# SM 18:0;O2/18:1

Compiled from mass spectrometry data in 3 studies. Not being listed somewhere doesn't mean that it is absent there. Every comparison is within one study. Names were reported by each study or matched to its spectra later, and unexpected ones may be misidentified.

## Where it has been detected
* cortical neurons (Mus musculus); 1 study
* lung (Mus musculus); 1 study

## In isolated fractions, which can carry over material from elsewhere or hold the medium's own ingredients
* corpus luteum, lipid droplets (Bos taurus); 1 study